# NCU03194, Phosphoribosylaminoimidazole carboxylase in Neurospora crassa [Q7SGX5]

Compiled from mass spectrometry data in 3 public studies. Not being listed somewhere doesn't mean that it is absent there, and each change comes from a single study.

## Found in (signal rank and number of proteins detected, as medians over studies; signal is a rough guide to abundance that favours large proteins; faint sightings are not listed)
* mycelium  #250 of 3600 (1 study)
* conidia  #280 of 3600 (1 study)
* cultured cells  #290 of 3200 (2 studies, 220 to 370)